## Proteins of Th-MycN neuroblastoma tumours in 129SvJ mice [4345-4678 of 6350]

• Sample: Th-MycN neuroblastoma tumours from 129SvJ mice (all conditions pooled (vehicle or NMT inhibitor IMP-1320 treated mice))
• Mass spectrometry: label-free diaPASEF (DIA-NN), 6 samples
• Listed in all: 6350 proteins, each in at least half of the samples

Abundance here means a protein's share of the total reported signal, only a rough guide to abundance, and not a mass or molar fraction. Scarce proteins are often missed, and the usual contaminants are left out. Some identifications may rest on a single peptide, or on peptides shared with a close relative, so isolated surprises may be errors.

gene	accession	name	amount (ppm)	seen in
Nmnat1	Q9EPA7	Nicotinamide/nicotinic acid mononucleotide adenylyltransferase 1	12	6/6
Akap13	E9Q394	A-kinase anchor protein 13	12	6/6
Nek1	P51954	Serine/threonine-protein kinase Nek1	12	6/6
Stmn3	O70166	Stathmin-3	12	6/6
Fgfr1op2	Q9CRA9	FGFR1 oncogene partner 2 homolog	12	6/6
Pds5a	Q6A026	Sister chromatid cohesion protein PDS5 homolog A	12	6/6
Tulp3	O88413	Tubby-related protein 3	12	6/6
Akt3	Q9WUA6	RAC-gamma serine/threonine-protein kinase	12	6/6
Mob1b/Mob1a	Q8BPB0	MOB kinase activator 1B	12	6/6
Hdac10	Q6P3E7	Polyamine deacetylase HDAC10	12	6/6
Aebp2	Q9Z248	Zinc finger protein AEBP2	12	6/6
Gpc1	Q9QZF2	Glypican-1	12	6/6
Gpn3	Q9D3W4	GPN-loop GTPase 3	12	6/6
Traf6	P70196	TNF receptor-associated factor 6	12	6/6
Pars2	Q8CFI5	Probable proline--tRNA ligase, mitochondrial	12	6/6
Skic2	Q6NZR5	Superkiller complex protein 2	12	6/6
Hsdl1	Q8BTX9	Inactive hydroxysteroid dehydrogenase-like protein 1	12	5/6
Itga1	Q3V3R4	Integrin alpha-1	12	6/6
Pank3	Q8R2W9	Pantothenate kinase 3	12	6/6
Gsdmd	Q9D8T2	Gasdermin-D	12	6/6
Rnf126	Q91YL2	E3 ubiquitin-protein ligase RNF126	12	6/6
Commd5	Q8R395	COMM domain-containing protein 5	12	6/6
Pde3a	Q9Z0X4	cGMP-inhibited 3',5'-cyclic phosphodiesterase 3A	12	6/6
Fmc1	Q9CR13	Protein FMC1 homolog	12	6/6
Nisch	Q80TM9	Nischarin	12	6/6
Surf6	P70279	Surfeit locus protein 6	12	5/6
Filip1	Q9CS72	Filamin-A-interacting protein 1	12	6/6
Eogt	Q8BYW9	EGF domain-specific O-linked N-acetylglucosamine transferase	12	6/6
Acsl4	Q9QUJ7	Long-chain-fatty-acid--CoA ligase 4	12	6/6
Crym	O54983	Ketimine reductase mu-crystallin	12	6/6
Emilin1	Q99K41	EMILIN-1	12	6/6
Nexn	Q7TPW1	Nexilin	12	6/6
Naprt	Q8CC86	Nicotinate phosphoribosyltransferase	12	6/6
Cradd	O88843	Death domain-containing protein CRADD	12	6/6
Setd2	E9Q5F9	Histone-lysine N-methyltransferase SETD2	12	6/6
Dguok	Q9QX60	Deoxyguanosine kinase, mitochondrial	12	6/6
Tlk2	O55047	Serine/threonine-protein kinase tousled-like 2	12	6/6
Wars2	Q9CYK1	Tryptophan--tRNA ligase, mitochondrial	12	6/6
Cdc42bpb	Q7TT50	Serine/threonine-protein kinase MRCK beta	12	6/6
Wac	Q924H7	WW domain-containing adapter protein with coiled-coil	12	6/6
Brcc3	P46737	Lys-63-specific deubiquitinase BRCC36	12	6/6
Ttc9c	Q810A3	Tetratricopeptide repeat protein 9C	12	6/6
Rbm28	Q8CGC6	RNA-binding protein 28	12	4/6
Chac2	Q9CQG1	Putative glutathione-specific gamma-glutamylcyclotransferase 2	12	6/6
Washc5	Q8C2E7	WASH complex subunit 5	12	6/6
Clasp1	Q80TV8	CLIP-associating protein 1	12	6/6
Nup210	Q9QY81	Nuclear pore membrane glycoprotein 210	12	6/6
Cd14	P10810	Monocyte differentiation antigen CD14	12	5/6
Gtpbp10	Q8K013	GTP-binding protein 10	12	6/6
Pcsk2	P21661	Neuroendocrine convertase 2	12	4/6
Dnajc6	Q80TZ3	Auxilin	12	6/6
Plxna1	P70206	Plexin-A1	12	6/6
Dcaf8	Q8N7N5	DDB1- and CUL4-associated factor 8	12	6/6
Tut1	Q8R3F9	Speckle targeted PIP5K1A-regulated poly(A) polymerase	12	6/6
Borcs5	Q9D920	BLOC-1-related complex subunit 5	12	6/6
Ddx51	Q6P9R1	ATP-dependent RNA helicase DDX51	12	4/6
Magee1	Q6PCZ4	Melanoma-associated antigen E1	12	4/6
Scfd2	Q8BTY8	Sec1 family domain-containing protein 2	12	6/6
Mycbp2	Q7TPH6	E3 ubiquitin-protein ligase MYCBP2	12	5/6
Ttc3	O88196	E3 ubiquitin-protein ligase TTC3	12	6/6
Clptm1	Q8VBZ3	Putative lipid scramblase CLPTM1	12	5/6
Specc1	Q5SXY1	Cytospin-B	12	6/6
Zng1	Q8VEH6	Zinc-regulated GTPase metalloprotein activator 1	12	6/6
Cd81	P35762	CD81 antigen	12	6/6
Gprasp3	Q6PB60	G protein-coupled receptor associated sorting protein 3	12	6/6
Mtx1	P47802	Metaxin-1	12	6/6
Cdc123	Q8CII2	Translation initiation factor eIF2 assembly protein	12	6/6
Tmx4	Q8C0L0	Thioredoxin-related transmembrane protein 4	12	5/6
Nr3c1	P06537	Glucocorticoid receptor	12	6/6
Fhit	O89106	Bis(5'-adenosyl)-triphosphatase	12	6/6
Ercc6l	Q8BHK9	DNA excision repair protein ERCC-6-like	12	6/6
Fbp2	P70695	Fructose-1,6-bisphosphatase isozyme 2	12	4/6
Znf148	Q61624	Zinc finger protein 148	12	6/6
Nub1	P54729	NEDD8 ultimate buster 1	12	6/6
Adprm	Q99KS6	Manganese-dependent ADP-ribose/CDP-alcohol diphosphatase	12	6/6
Spout1	Q3UHX9	28S rRNA (uridine-N(3))-methyltransferase	12	5/6
Drosha	Q5HZJ0	Ribonuclease 3	12	5/6
Chmp5	Q9D7S9	Charged multivesicular body protein 5	12	5/6
Znf516	Q7TSH3	Zinc finger protein 516	12	6/6
Tfam	P40630	Transcription factor A, mitochondrial	12	6/6
Sfxn3	Q91V61	Sideroflexin-3	12	6/6
Ap3b1	Q9Z1T1	AP-3 complex subunit beta-1	12	5/6
Nkrf	Q8BY02	NF-kappa-B-repressing factor	12	5/6
Cln5	Q3UMW8	Bis(monoacylglycero)phosphate synthase CLN5	12	6/6
Rexo4	Q6PAQ4	RNA exonuclease 4	12	6/6
Rnaseh1	O70338	Ribonuclease H1	12	6/6
Zbp1	Q9QY24	Z-DNA-binding protein 1	12	6/6
Cdkn2c	Q60772	Cyclin-dependent kinase 4 inhibitor C	12	6/6
C2	P21180	Complement C2	11	6/6
Chd8	Q09XV5	Chromodomain-helicase-DNA-binding protein 8	11	6/6
Cxxc1	Q9CWW7	CXXC-type zinc finger protein 1	11	4/6
Strada	Q3UUJ4	STE20-related kinase adapter protein alpha	11	5/6
Sash3	Q8K352	SAM and SH3 domain-containing protein 3	11	6/6
Arih2	Q9Z1K6	E3 ubiquitin-protein ligase ARIH2	11	6/6
Alkbh7	Q9D6Z0	Alpha-ketoglutarate-dependent dioxygenase alkB homolog 7, mitochondrial	11	6/6
Ccdc134	Q8C7V8	Coiled-coil domain-containing protein 134	11	6/6
Ddt	O35215	D-dopachrome decarboxylase	11	6/6
Mtrf1l	Q8BJU9	Peptide chain release factor 1-like, mitochondrial	11	5/6
Slc35b2	Q91ZN5	Adenosine 3'-phospho 5'-phosphosulfate transporter 1	11	6/6
Mtm1	Q9Z2C5	Myotubularin	11	6/6
Capn7	Q9R1S8	Calpain-7	11	6/6
Thbs4	Q9Z1T2	Thrombospondin-4	11	6/6
Dnttip1	Q99LB0	Deoxynucleotidyltransferase terminal-interacting protein 1	11	6/6
Bltp3b	A2RSJ4	Bridge-like lipid transfer protein family member 3B	11	6/6
Lpcat1	Q3TFD2	Lysophosphatidylcholine acyltransferase 1	11	6/6
Ankrd13a	Q80UP5	Ankyrin repeat domain-containing protein 13A	11	6/6
S100g	P97816	Protein S100-G	11	4/6
Mapk12	O08911	Mitogen-activated protein kinase 12	11	6/6
Ripk1	Q60855	Receptor-interacting serine/threonine-protein kinase 1	11	6/6
Dcaf13	Q6PAC3	DDB1- and CUL4-associated factor 13	11	5/6
Cnot8	Q9D8X5	CCR4-NOT transcription complex subunit 8	11	6/6
Polr1e	Q8K202	DNA-directed RNA polymerase I subunit RPA49	11	6/6
Ecsit	Q9QZH6	Evolutionarily conserved signaling intermediate in Toll pathway, mitochondrial	11	6/6
Cr1l	Q64735	Complement component receptor 1-like protein	11	4/6
Acsm2	Q8K0L3	Acyl-coenzyme A synthetase ACSM2, mitochondrial	11	6/6
Pdpk1	Q9Z2A0	3-phosphoinositide-dependent protein kinase 1	11	6/6
Dhrs7b	Q99J47	Dehydrogenase/reductase SDR family member 7B	11	6/6
Cmbl	Q8R1G2	Carboxymethylenebutenolidase homolog	11	6/6
Ctu1	Q99J10	Cytoplasmic tRNA 2-thiolation protein 1	11	6/6
Ammecr1	Q9JHT5	Nuclear protein AMMECR1	11	6/6
Xrcc4	Q924T3	DNA repair protein XRCC4	11	6/6
Ak5	Q920P5	Adenylate kinase isoenzyme 5	11	5/6
Tfcp2	Q9ERA0	Alpha-globin transcription factor CP2	11	6/6
Them4	Q3UUI3	Acyl-coenzyme A thioesterase THEM4	11	6/6
Stx8	O88983	Syntaxin-8	11	6/6
Fcn1	O70165	Ficolin-1	11	6/6
Znf771	Q8BJ90	Zinc finger protein 771	11	5/6
Fxyd6	Q9D164	FXYD domain-containing ion transport regulator 6	11	6/6
Ndufaf3	Q9JKL4	NADH dehydrogenase [ubiquinone] 1 alpha subcomplex assembly factor 3	11	6/6
Csdc2	Q91YQ3	Cold shock domain-containing protein C2	11	5/6
Ehbp1	Q69ZW3	EH domain-binding protein 1	11	6/6
Oxr1	Q4KMM3	Oxidation resistance protein 1	11	6/6
Eif5a2	Q8BGY2	Eukaryotic translation initiation factor 5A-2	11	6/6
Rnf25	Q9QZR0	E3 ubiquitin-protein ligase RNF25	11	6/6
Ampd1	Q3V1D3	AMP deaminase 1	11	4/6
Dhx33	Q80VY9	ATP-dependent RNA helicase DHX33	11	5/6
Steap3	Q8CI59	Metalloreductase STEAP3	11	6/6
Actc1	P68033	Actin, alpha cardiac muscle 1	11	5/6
Nsun6	Q7TS68	tRNA (cytosine(72)-C(5))-methyltransferase NSUN6	11	3/6
Fam76a	Q922G2	Protein FAM76A	11	6/6
Sil1	Q9EPK6	Nucleotide exchange factor SIL1	11	6/6
Rai1	Q61818	Retinoic acid-induced protein 1	11	5/6
Parp3	Q3ULW8	Protein mono-ADP-ribosyltransferase PARP3	11	6/6
Med22	Q62276	Mediator of RNA polymerase II transcription subunit 22	11	6/6
Aldh1a2	Q62148	Retinal dehydrogenase 2	11	6/6
Enpep	P16406	Glutamyl aminopeptidase	11	5/6
Scaf1	Q5U4C3	Splicing factor, arginine/serine-rich 19	11	5/6
Ppp2r5c	Q60996	Serine/threonine-protein phosphatase 2A 56 kDa regulatory subunit gamma isoform	11	6/6
Grn	P28798	Progranulin	11	6/6
Art3	Q8R2G4	Ecto-ADP-ribosyltransferase 3	11	3/6
Casp1	P29452	Caspase-1	11	6/6
Pbld2/Pbld1	Q9CXN7	Phenazine biosynthesis-like domain-containing protein 2	11	6/6
Phf21a	Q6ZPK0	PHD finger protein 21A	11	6/6
Myh7b	A2AQP0	Myosin-7B	11	6/6
Bahd1	Q497V6	Bromo adjacent homology domain-containing 1 protein	11	6/6
Pwp2	Q8BU03	Periodic tryptophan protein 2 homolog	11	5/6
P01680	P01680	Ig kappa chain V-IV region S107B	11	4/6
Jarid2	Q62315	Protein Jumonji	11	4/6
Mpdu1	Q9R0Q9	Mannose-P-dolichol utilization defect 1 protein	11	6/6
Dnajb2	Q9QYI5	DnaJ homolog subfamily B member 2	11	6/6
Slc12a7	Q9WVL3	Solute carrier family 12 member 7	11	6/6
Atp6ap2	Q9CYN9	Renin receptor	11	4/6
Ecm1	Q61508	Extracellular matrix protein 1	11	6/6
Wrap53	Q8VC51	Telomerase Cajal body protein 1	11	6/6
Aen	Q9CZI9	Apoptosis-enhancing nuclease	11	6/6
Ddx59	Q9DBN9	Probable ATP-dependent RNA helicase DDX59	11	6/6
Foxj3	Q8BUR3	Forkhead box protein J3	11	6/6
Csrp3	P50462	Cysteine and glycine-rich protein 3	11	4/6
Dcp1a	Q91YD3	mRNA-decapping enzyme 1A	11	5/6
Ing3	Q8VEK6	Inhibitor of growth protein 3	11	6/6
Apc	Q61315	Adenomatous polyposis coli protein	11	6/6
Vsnl1	P62761	Visinin-like protein 1	11	5/6
Rtn2	O70622	Reticulon-2	11	4/6
Atn1	O35126	Atrophin-1	11	6/6
Dcun1d5	Q9CXV9	DCN1-like protein 5	11	6/6
Slc25a22	Q9D6M3	Mitochondrial glutamate carrier 1	11	6/6
Trim24	Q64127	Transcription intermediary factor 1-alpha	11	6/6
Sike1	Q9CPR7	Suppressor of IKBKE 1	11	6/6
Ifi35	Q9D8C4	Interferon-induced 35 kDa protein homolog	11	6/6
Thbs3	Q05895	Thrombospondin-3	11	6/6
Prpf39	Q8K2Z2	Pre-mRNA-processing factor 39	11	6/6
Cdr2l	A2A6T1	Cerebellar degeneration-related protein 2-like	11	6/6
Borcs7	Q9CRC6	BLOC-1-related complex subunit 7	11	5/6
Rab31	Q921E2	Ras-related protein Rab-31	11	6/6
Gna13	P27601	Guanine nucleotide-binding protein subunit alpha-13	11	6/6
Kctd1	Q5M956	BTB/POZ domain-containing protein KCTD1	11	6/6
Bcl9l	Q67FY2	B-cell CLL/lymphoma 9-like protein	11	6/6
Commd1	Q8K4M5	COMM domain-containing protein 1	11	6/6
Gng5	Q80SZ7	Guanine nucleotide-binding protein G(I)/G(S)/G(O) subunit gamma-5	11	6/6
Amacr	O09174	Alpha-methylacyl-CoA racemase	11	6/6
Naaa	Q9D7V9	N-acylethanolamine-hydrolyzing acid amidase	11	6/6
Smg8	Q8VE18	Nonsense-mediated mRNA decay factor SMG8	11	5/6
Mrps6	P58064	Small ribosomal subunit protein bS6m	11	6/6
Lpxn	Q99N69	Leupaxin	11	5/6
Magt1	Q9CQY5	Dolichyl-diphosphooligosaccharide--protein glycosyltransferase subunit MAGT1	11	4/6
Entpd2	O55026	Ectonucleoside triphosphate diphosphohydrolase 2	11	5/6
Igkv6-17	P01633	Immunoglobulin kappa chain variable 6-17	11	5/6
Efnb3	O35393	Ephrin-B3	11	6/6
Aldh1a7	O35945	Aldehyde dehydrogenase, cytosolic 1	11	6/6
Stard7	Q8R1R3	StAR-related lipid transfer protein 7, mitochondrial	11	6/6
Glcci1	Q8K3I9	Glucocorticoid-induced transcript 1 protein	11	6/6
Gemin6	Q9CX53	Gem-associated protein 6	11	6/6
Zfand1	Q8BFR6	AN1-type zinc finger protein 1	11	5/6
Prkg1	P0C605	cGMP-dependent protein kinase 1	11	6/6
Ppp4r1	Q8K2V1	Serine/threonine-protein phosphatase 4 regulatory subunit 1	11	6/6
Pah	P16331	Phenylalanine-4-hydroxylase	11	5/6
Sbno1	Q689Z5	Protein strawberry notch homolog 1	11	6/6
Mcfd2	Q8K5B2	Multiple coagulation factor deficiency protein 2 homolog	11	6/6
Cnot6l	Q8VEG6	CCR4-NOT transcription complex subunit 6-like	11	6/6
Pdcd11	Q6NS46	Protein RRP5 homolog	11	5/6
Nat9	Q3UG98	Alpha/beta-tubulin-N-acetyltransferase 9	11	6/6
Myo5a	Q99104	Unconventional myosin-Va	11	6/6
Lcat	P16301	Phosphatidylcholine-sterol acyltransferase	11	6/6
P01787	P01787	Ig heavy chain V regions TEPC 15/S107/HPCM1/HPCM2/HPCM3	11	5/6
Selenom	Q8VHC3	Selenoprotein M	11	6/6
Spc25	Q3UA16	Kinetochore protein Spc25	11	6/6
Wdr47	Q8CGF6	WD repeat-containing protein 47	11	6/6
Rfesd	Q8K2P6	Rieske domain-containing protein	11	6/6
Vash1	Q8C1W1	Tubulinyl-Tyr carboxypeptidase 1	11	6/6
Eif4e2	Q8BMB3	Eukaryotic translation initiation factor 4E type 2	11	5/6
Vps16	Q920Q4	Vacuolar protein sorting-associated protein 16 homolog	11	6/6
Ifrd1	P19182	Interferon-related developmental regulator 1	11	6/6
Golga5	Q9QYE6	Golgin subfamily A member 5	11	6/6
Xpa	Q64267	DNA repair protein complementing XP-A cells homolog	11	6/6
Svil	Q8K4L3	Supervillin	11	6/6
Taf11	Q99JX1	Transcription initiation factor TFIID subunit 11	11	6/6
Mfge8	P21956	Lactadherin	11	5/6
Dhh	Q61488	Desert hedgehog protein	11	5/6
Rundc3a	O08576	RUN domain-containing protein 3A	11	6/6
Gpm6a	P35802	Neuronal membrane glycoprotein M6-a	11	5/6
Plvap	Q91VC4	Plasmalemma vesicle-associated protein	11	6/6
Qser1	A0A338P6K9	Glutamine and serine-rich protein 1	11	6/6
Pip5k1a	P70182	Phosphatidylinositol 4-phosphate 5-kinase type-1 alpha	11	6/6
Pum3	Q8BKS9	Pumilio homolog 3	11	6/6
Arl6ip4	Q9JM93	ADP-ribosylation factor-like protein 6-interacting protein 4	11	6/6
Xpnpep3	B7ZMP1	Xaa-Pro aminopeptidase 3	11	6/6
Jagn1	Q5XKN4	Protein jagunal homolog 1	11	6/6
Wdr44	Q6NVE8	WD repeat-containing protein 44	11	6/6
Timeless	Q9R1X4	Protein timeless homolog	11	6/6
Zfp292	Q9Z2U2	Zinc finger protein 292	11	5/6
Tma7	Q8K003	Translation machinery-associated protein 7	11	6/6
Mrtfb	P59759	Myocardin-related transcription factor B	11	6/6
Rragd	Q7TT45	Ras-related GTP-binding protein D	10	6/6
Ptpn23	Q6PB44	Tyrosine-protein phosphatase non-receptor type 23	10	6/6
Tmem258	P61166	Dolichyl-diphosphooligosaccharide--protein glycosyltransferase subunit TMEM258	10	5/6
Nars2	Q8BGV0	Asparaginyl-tRNA synthetase	10	6/6
Stxbp2	Q64324	Syntaxin-binding protein 2	10	6/6
Mtch1	Q791T5	Mitochondrial carrier homolog 1	10	4/6
Stambpl1	Q76N33	AMSH-like protease	10	6/6
Rcc1l	Q9CYF5	RCC1-like G exchanging factor-like protein	10	6/6
Tfdp1	Q08639	Transcription factor Dp-1	10	6/6
Uqcc2	Q9CQY6	Ubiquinol-cytochrome c reductase complex assembly factor 2	10	6/6
Prox1	P48437	Prospero homeobox protein 1	10	5/6
Pxk	Q8BX57	PX domain-containing protein kinase-like protein	10	6/6
Ppan	Q91YU8	Suppressor of SWI4 1 homolog	10	4/6
Ube4a	E9Q735	Ubiquitin conjugation factor E4 A	10	6/6
Trappc2l	Q9JME7	Trafficking protein particle complex subunit 2-like protein	10	6/6
Nsmce3	Q9CPR8	Non-structural maintenance of chromosomes element 3 homolog	10	6/6
Tspyl4	Q8VD63	Testis-specific Y-encoded-like protein 4	10	5/6
Trmt13	Q8BYH3	tRNA:m(4)X modification enzyme TRM13 homolog	10	6/6
Vipas39	Q8BGQ1	Spermatogenesis-defective protein 39 homolog	10	6/6
Zgpat	Q8VDM1	Zinc finger CCCH-type with G patch domain-containing protein	10	6/6
Eng	Q63961	Endoglin	10	5/6
Mark1	Q8VHJ5	Serine/threonine-protein kinase MARK1	10	6/6
Rex1bd	Q9CYZ6	Required for excision 1-B domain-containing protein	10	6/6
Eln	P54320	Elastin	10	6/6
Polr3b	P59470	DNA-directed RNA polymerase III subunit RPC2	10	6/6
Ugt1a7	Q6ZQM8	UDP-glucuronosyltransferase 1A7	10	6/6
Akap1	O08715	A-kinase anchor protein 1, mitochondrial	10	6/6
Mtcl3	Q6NZL0	Microtubule cross-linking factor 3	10	5/6
Tgfb1	P04202	Transforming growth factor beta-1 proprotein	10	6/6
Med21	Q9CQ39	Mediator of RNA polymerase II transcription subunit 21	10	6/6
Q8VE95	Q8VE95	UPF0598 protein C8orf82 homolog	10	6/6
Lage3	Q9CR70	EKC/KEOPS complex subunit Lage3	10	6/6
Ermp1	Q3UVK0	Endoplasmic reticulum metallopeptidase 1	10	5/6
Ppp4r3b	Q922R5	Serine/threonine-protein phosphatase 4 regulatory subunit 3B	10	6/6
Wdr70	Q3TWF6	WD repeat-containing protein 70	10	6/6
Vcan	Q62059	Versican core protein	10	6/6
Brix1	Q9DCA5	Ribosome biogenesis protein BRX1 homolog	10	5/6
Riox1	Q9JJF3	Ribosomal oxygenase 1	10	6/6
C1ra	Q8CG16	Complement C1r-A subcomponent	10	6/6
Usp3	Q91W36	Ubiquitin carboxyl-terminal hydrolase 3	10	6/6
Ska3	Q8C263	SKA complex subunit 3	10	6/6
DSCC1	Q14AI0	Sister chromatid cohesion protein DCC1	10	6/6
Mocs3	A2BDX3	Adenylyltransferase and sulfurtransferase MOCS3	10	6/6
Nudt19	P11930	Acyl-coenzyme A diphosphatase NUDT19	10	6/6
Rxra	P28700	Retinoic acid receptor RXR-alpha	10	4/6
Yeats4	Q9CR11	YEATS domain-containing protein 4	10	6/6
Trip13	Q3UA06	Pachytene checkpoint protein 2 homolog	10	6/6
Bcl11a	Q9QYE3	BCL11 transcription factor A	10	6/6
P01801	P01801	Ig heavy chain V-III region J606	10	6/6
Dnajc1	Q61712	DnaJ homolog subfamily C member 1	10	6/6
Smpx	Q9DC77	Small muscular protein	10	4/6
Gfod2	Q9CYH5	Glucose-fructose oxidoreductase domain-containing protein 2	10	6/6
Celf4	Q7TSY6	CUGBP Elav-like family member 4	10	6/6
Csnk1g3	Q8C4X2	Casein kinase I isoform gamma-3	10	6/6
Mcat	Q8R3F5	Malonyl-CoA-acyl carrier protein transacylase, mitochondrial	10	6/6
Phka1	P18826	Phosphorylase b kinase regulatory subunit alpha, skeletal muscle isoform	10	4/6
Pou2f2	Q00196	POU domain, class 2, transcription factor 2	10	6/6
Klhdc8b	Q9D2D9	Kelch domain-containing protein 8B	10	5/6
Ranbp10	Q6VN19	Ran-binding protein 10	10	6/6
Rai14	Q9EP71	Ankycorbin	10	6/6
Mars2	Q499X9	Methionine--tRNA ligase, mitochondrial	10	6/6
Bcas3	Q8CCN5	BCAS3 microtubule associated cell migration factor	10	6/6
Cul7	Q8VE73	Cullin-7	10	6/6
Fkbp15	Q6P9Q6	FK506-binding protein 15	10	6/6
Arhgef1	Q61210	Rho guanine nucleotide exchange factor 1	10	6/6
Slc25a10	Q9QZD8	Mitochondrial dicarboxylate carrier	10	5/6
Akt2	Q60823	RAC-beta serine/threonine-protein kinase	10	6/6
Ces2e	Q8BK48	Pyrethroid hydrolase Ces2e	10	6/6
Phyh	O35386	Phytanoyl-CoA dioxygenase, peroxisomal	10	6/6
Sel1l	Q9Z2G6	Protein sel-1 homolog 1	10	5/6
Arid4b	A2CG63	AT-rich interactive domain-containing protein 4B	10	6/6
Senp8	Q9D2Z4	Sentrin-specific protease 8	10	6/6
Emc3	Q99KI3	ER membrane protein complex subunit 3	10	6/6
Clspn	Q80YR7	Claspin	10	6/6
Serf2	P84102	Small EDRK-rich factor 2	10	6/6
Nckap1l	Q8K1X4	Nck-associated protein 1-like	10	6/6
Cobll1	Q3UMF0	Cordon-bleu protein-like 1	10	6/6
Nudt15	Q8BG93	Nucleotide triphosphate diphosphatase NUDT15	10	4/6
Serpinb10	Q8K1K6	Serpin B10	10	6/6
Rcbtb2	Q99LJ7	RCC1 and BTB domain-containing protein 2	9.9	6/6
Itgax	Q9QXH4	Integrin alpha-X	9.9	5/6
Amfr	Q9R049	E3 ubiquitin-protein ligase AMFR	9.9	5/6
Far1	Q922J9	Fatty acyl-CoA reductase 1	9.9	6/6
Wnk2	Q3UH66	Serine/threonine-protein kinase WNK2	9.9	6/6
Bub1b	Q9Z1S0	Mitotic checkpoint serine/threonine-protein kinase BUB1 beta	9.9	6/6
Fyn	P39688	Tyrosine-protein kinase Fyn	9.9	6/6
Gucy1b1	O54865	Guanylate cyclase soluble subunit beta-1	9.9	6/6
Sypl2	O89104	Synaptophysin-like protein 2	9.9	3/6
Zfp91	Q62511	E3 ubiquitin-protein ligase ZFP91	9.9	6/6
Arln	Q99M08	Sarcoplasmic/endoplasmic reticulum calcium ATPase regulator ARLN	9.9	5/6
Ska2	Q9CR46	SKA complex subunit 2	9.9	6/6
Gnl3l	Q6PGG6	Guanine nucleotide-binding protein-like 3-like protein	9.9	6/6